# Gorab RAB6-interacting golgin, Mus musculus

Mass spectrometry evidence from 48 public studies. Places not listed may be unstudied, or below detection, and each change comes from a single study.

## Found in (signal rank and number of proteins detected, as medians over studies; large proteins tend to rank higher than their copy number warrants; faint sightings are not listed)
* MIN6 cells	no. 960 of 8300 (1 study)
* intestinal crypts	no. 1500 of 4100 (1 study)
* mini-oocytes	no. 2100 of 6000 (1 study)
* ML-1 cells	no. 2900 of 7000 (1 study)
* primary neurons	no. 3600 of 9200 (1 study)
* E0771 cells	no. 3100 of 6000 (1 study)
* spermatogonia	no. 2900 of 4600 (1 study)
* striatum	no. 4000 of 8800 (1 study)
* NIH-3T3 cells	no. 3000 of 4800 (2 studies, 1300 to 4800)
* embryo head	no. 3800 of 7400 (1 study)
* pancreatic islets	no. 4100 of 8400 (3 studies, 3200 to 5900)
* lung fibroblasts	no. 4000 of 7100 (1 study)
* cortical neurons	no. 4200 of 7000 (2 studies, 3500 to 4800)
* B16-F10 cells	no. 4300 of 7400 (1 study)
* pancreatic cancer cells	no. 4200 of 7100 (1 study)
* colon epithelium (Mus musculus with Citrobacter rodentium)	no. 4100 of 6300 (1 study)
* colon epithelial cells	no. 4400 of 7300 (2 studies, 3700 to 5100)
* brain	no. 4900 of 8500 (2 studies, 4400 to 5300)
* hepatoma cells	no. 4900 of 8600 (1 study)
* fibroblasts	no. 4800 of 7900 (1 study)
* spermatocytes	no. 4500 of 7000 (1 study)
* pluripotent stem cells	no. 4600 of 7000 (1 study)
* pancreas	no. 4900 of 7900 (1 study)
* embryonic fibroblasts	no. 4600 of 6900 (7 studies, 3200 to 6200)
* kidney	no. 4600 of 6800 (1 study)
* somites	no. 5000 of 7800 (1 study)
* posterior presomitic mesoderm	no. 5000 of 7800 (1 study)
* anterior presomitic mesoderm	no. 5300 of 7800 (1 study)
* colon	no. 6200 of 9400 (2 studies)
* liver	no. 7300 of 11000 (1 study)

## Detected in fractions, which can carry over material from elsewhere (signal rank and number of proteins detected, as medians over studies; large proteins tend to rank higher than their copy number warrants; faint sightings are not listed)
* iKras PDAC cells, RNA-bound proteins (OOPS interface)	no. 650 of 2600 (1 study)

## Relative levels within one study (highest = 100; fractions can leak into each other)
* fractions of neural stem cells: nucleus 100, cytosol 26, whole 22

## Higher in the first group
* wild-type Citrobacter rodentium infection vs uninfected — intestinal epithelial cells isolated from the colon of mice — 1.4-fold (n=2)
* valinomycin with oleic acid vs valinomycin alone — mouse NIH-3T3 fibroblasts — 2.2-fold (n=3)

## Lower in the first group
* wild-type C. rodentium-attached cells (6 dpi) vs uninfected — EpCAM+ colonic epithelial cells sorted from distal colon of C57BL/6 mice — 1.4-fold (n=3)
* CRM12 C. rodentium-attached cells (6 dpi) vs uninfected — EpCAM+ colonic epithelial cells sorted from distal colon of C57BL/6 mice — 1.6-fold (n=3)
* valinomycin vs vehicle — mouse NIH-3T3 fibroblasts — 1.7-fold (n=3)

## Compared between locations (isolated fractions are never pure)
* nucleus vs whole cell input — mouse neural stem cells — 4-fold higher (n=4)
* nucleus vs cytosol — mouse neural stem cells — 3.4-fold higher (n=4)

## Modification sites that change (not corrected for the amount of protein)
* S80 phosphorylation (Q8BRM2): chronic insulin vs untreated, both insulin-stimulated — mouse 3T3-L1 adipocytes differentiated in culture — 2.5-fold higher (n=4)
* S80 phosphorylation (Q8BRM2): dexamethasone vs untreated, both insulin-stimulated — mouse 3T3-L1 adipocytes differentiated in culture — 1.5-fold lower (n=4)
* S80 phosphorylation (Q8BRM2): TNF vs untreated, both insulin-stimulated — mouse 3T3-L1 adipocytes differentiated in culture — 1.7-fold higher (n=4)
* S80 phosphorylation (Q8BRM2): chronic insulin vs untreated, both unstimulated — mouse 3T3-L1 adipocytes differentiated in culture — 2.4-fold higher (n=4)
* S80 phosphorylation (Q8BRM2): TNF vs untreated, both unstimulated — mouse 3T3-L1 adipocytes differentiated in culture — 1.8-fold higher (n=4)
* S82 phosphorylation (Q8BRM2): chronic insulin vs untreated, both insulin-stimulated — mouse 3T3-L1 adipocytes differentiated in culture — 2.7-fold higher (n=4)
* S82 phosphorylation (Q8BRM2): TNF vs untreated, both insulin-stimulated — mouse 3T3-L1 adipocytes differentiated in culture — 1.6-fold higher (n=4)
* S82 phosphorylation (Q8BRM2): chronic insulin vs untreated, both unstimulated — mouse 3T3-L1 adipocytes differentiated in culture — 2.1-fold higher (n=4)
* S82 phosphorylation (Q8BRM2): p38a deletion (4-hydroxytamoxifen) vs ethanol vehicle — mouse mammary tumour cells with a conditional p38a (Mapk14) allele, SILAC-labelled cultures, phosphopeptide-enriched — 1.6-fold lower (n=7)
* S87 phosphorylation (Q8BRM2): insulin (100 nM, 10 min) vs no insulin, in control cells — mouse 3T3-L1 adipocytes differentiated in culture — 11-fold higher (n=6)
* S87 phosphorylation (Q8BRM2): insulin (100 nM, 10 min) vs no insulin, in dexamethasone-treated cells — mouse 3T3-L1 adipocytes differentiated in culture — 15-fold higher (n=4)
* S87 phosphorylation (Q8BRM2): insulin (100 nM, 10 min) vs no insulin, in TNF-treated cells — mouse 3T3-L1 adipocytes differentiated in culture — 5.2-fold higher (n=4)
* S87 phosphorylation (Q8BRM2): insulin (100 nM, 10 min) vs no insulin, in MPQ-treated cells — mouse 3T3-L1 adipocytes differentiated in culture — 9.5-fold higher (n=4)
* S87 phosphorylation (Q8BRM2): insulin (100 nM, 10 min) vs no insulin, in antimycin A-treated cells — mouse 3T3-L1 adipocytes differentiated in culture — 5-fold higher (n=4)
* T90 phosphorylation (Q8BRM2): insulin stimulation vs no insulin, both untreated — 3T3-L1 adipocytes differentiated in culture from fibroblasts — quantified only in control insulin (n=4)
* T90 phosphorylation (Q8BRM2): insulin (100 nM, 10 min) vs no insulin, in control cells — mouse 3T3-L1 adipocytes differentiated in culture — 9.9-fold higher (n=6)
* T90 phosphorylation (Q8BRM2): insulin (100 nM, 10 min) vs no insulin, in MPQ-treated cells — mouse 3T3-L1 adipocytes differentiated in culture — 8.6-fold higher (n=4)
* T90 phosphorylation (Q8BRM2): insulin (100 nM, 10 min) vs no insulin, in antimycin A-treated cells — mouse 3T3-L1 adipocytes differentiated in culture — 5.2-fold higher (n=4)
* T90 phosphorylation (Q8BRM2): dexamethasone vs untreated, both insulin-stimulated — mouse 3T3-L1 adipocytes differentiated in culture — 2.5-fold lower (n=4)